DCAF4, DDB1- and CUL4-associated factor 4, Homo sapiens [Q8WV16]

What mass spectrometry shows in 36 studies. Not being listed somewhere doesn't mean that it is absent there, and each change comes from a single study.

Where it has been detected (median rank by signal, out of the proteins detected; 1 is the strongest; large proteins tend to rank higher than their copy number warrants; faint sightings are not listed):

* 2-cell embryo; rank 3800 of 6100 (1 study)
* CD4+ T cells; rank 4300 of 7700 (1 study)
* MIA PaCa-2 cells; rank 4800 of 8600 (1 study)
* Flp-In T-REx 293 cells; rank 4700 of 8300 (1 study)
* D283 Med cells; rank 5200 of 9600 (1 study)
* Jurkat cells; rank 4800 of 7700 (1 study)
* HEK293T cells; rank 4800 of 7600 (1 study)
* trophectoderm-like cells; rank 5200 of 8600 (1 study)
* K562 cells; rank 4900 of 7600 (2 studies, 4800 to 5000)
* PC-3 cells; rank 5400 of 9000 (1 study)
* KYSE-270 cells; rank 5200 of 8300 (1 study)
* SW1463 cells; rank 5600 of 8600 (1 study)
* BLM cells; rank 5300 of 7700 (1 study)
* HAP1 cells; rank 5800 of 9000 (2 studies, 5300 to 6300)
* A431 cells; rank 5500 of 8000 (2 studies, 5400 to 5600)
* MCF7 cells; rank 5800 of 8600 (3 studies, 5300 to 6000)
* HEK293 cells; rank 5900 of 8700 (1 study)
* HCT116 cells; rank 6900 of 11000 (1 study)

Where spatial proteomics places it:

* nucleus; NCI-H1568 cells, NCI-H1975 cells, NCI-H2009 cells, NCI-H727 cells

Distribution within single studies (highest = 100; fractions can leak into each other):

* HCC2157 cells 100, MDA-MB-453 cells 98, HCC1599 cells 93, BT-549 cells 69, down to SUM185PE cells 35
* Jurkat cells 100, A3 cells 82, TANOUE cells 69, SEM cells 59, down to Kasumi-2 cells 26

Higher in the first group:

* human H9 embryonic stem cells grown on Matrigel after passage on mouse feeder fibroblasts | DAP5 shRNA knockdown vs non-targeting shRNA | 2.4× (n=4)
* human HEK293T cells | MLN4924 (2 µM, 24 h) vs DMSO | 2.1× (n=3)
* human IMR90 lung fibroblasts | 8 uM Bortezomib (4 h) vs untreated, senescent cells | 1.6× (n=4)
* human MCF7 breast cancer cells | long-term estrogen-deprived (LTED) cells in their own estrogen-free medium vs parental cells in normal medium | 1.5× (n=3)

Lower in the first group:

* cultured human cells | covalent PIN1 inhibitor CL41 vs DMSO | 1.4× (n=2)
* human HT29 colorectal cancer cells | PHD2 and GSTP1 double knockout vs control | 1.6× (n=3)
* proliferative early-passage human IMR90 lung fibroblasts | Inflachromene (5 days) vs untreated | 2.2× (n=3)
* H9 human embryonic stem cells differentiating into induced neurons by NGN2 induction | day 4 vs day 0 of neuronal differentiation | 1.5× (n=2)
* H9 human embryonic stem cells differentiating into induced neurons by NGN2 induction | day 6 vs day 0 of neuronal differentiation | 1.7× (n=2)
* H9 human embryonic stem cells differentiating into induced neurons by NGN2 induction | day 8 vs day 0 of neuronal differentiation | 1.9× (n=2)
* H9 human embryonic stem cells differentiating into induced neurons by NGN2 induction | day 10 vs day 0 of neuronal differentiation | 2.1× (n=2)
* H9 human embryonic stem cells differentiating into induced neurons by NGN2 induction | day 12 vs day 0 of neuronal differentiation | 2.2× (n=2)
* human NCI-H1944 lung adenocarcinoma cells | IFN-γ (24 h) vs no IFN-γ, both with PTP4A1 siRNA | 1.5× (n=3)
* human NCI-H1944 lung adenocarcinoma cells | IFN-γ (48 h) vs no IFN-γ, both with PTP4A1 siRNA | 1.5× (n=3)
* human PANC-1 pancreatic carcinoma cells | vvDD-IL2 vaccinia virus infection vs mock | 1.3× (n=4)
* human PC3 cells | compound T (48 h) vs DMSO | 2.4× (n=3)
* human SEM B-cell acute lymphoblastic leukemia cells carrying an auxin-inducible degron on CTCF | CTCF degradation by IAA (24 h) vs untreated | 1.4× (n=3)
* human SEM B-cell acute lymphoblastic leukemia cells carrying an auxin-inducible degron on CTCF | CTCF degradation by IAA (48 h) vs untreated | 1.5× (n=3)
* human SW1222 colorectal cancer cells | hypoxia vs normoxia, both at pH 6.4 | 2.9× (n=3)
* human SW1222 colorectal cancer cells | acidic pH 6.4 vs pH 7.4, both in hypoxia | 2.6× (n=3)

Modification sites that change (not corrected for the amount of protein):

* K360 acetylation (Q8WV16): human HAP1 cells | MS-275 (3 µM, 24 h) vs untreated | 1.3× higher (n=3)
* K360 acetylation (Q8WV16): human JJN3 multiple myeloma cells | KANSL2 knockout vs wild type | 1.6× higher (n=4)